SPBC15C4.04c Uncharacterized amino-acid permease C15C4.04c in Schizosaccharomyces pombe

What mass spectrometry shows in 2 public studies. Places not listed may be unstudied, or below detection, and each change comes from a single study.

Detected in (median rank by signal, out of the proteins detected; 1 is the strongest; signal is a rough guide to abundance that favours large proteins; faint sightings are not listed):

cultured cells — #1900 of 3600 (1 study)

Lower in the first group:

phosphate-free medium for 8 h vs before starvation, in Schizosaccharomyces pombe whole-cell lysates: 2.1-fold
phosphate-free medium for 12 h vs before starvation, in Schizosaccharomyces pombe whole-cell lysates: 3.1-fold
phosphate-free medium for 24 h vs before starvation, in Schizosaccharomyces pombe whole-cell lysates: 5.4-fold